## Uncharacterized protein (NVIE_007860), Nitrososphaera viennensis

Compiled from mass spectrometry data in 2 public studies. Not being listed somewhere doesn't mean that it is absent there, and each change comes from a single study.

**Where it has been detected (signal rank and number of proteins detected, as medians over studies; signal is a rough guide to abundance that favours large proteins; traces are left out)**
- cultured cells | #370 of 1000 (1 study)

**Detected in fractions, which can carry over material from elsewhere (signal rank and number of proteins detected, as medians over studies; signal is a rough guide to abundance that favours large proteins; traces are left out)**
- cultured cells, acid-extracted chromatin proteins | #27 of 97 (1 study)

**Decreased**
- 0.1 mM vs 2 mM inorganic carbon, with catalase [Nitrososphaera viennensis strain EN76 cultures]: 1.6-fold (n=9)
- 0 mM vs 0.25 mM inorganic carbon, with pyruvate [Nitrososphaera viennensis strain EN76 cultures]: 2.1-fold (n=5)
- 0.1 mM vs 0.25 mM inorganic carbon, with pyruvate [Nitrososphaera viennensis strain EN76 cultures]: 2-fold (n=5)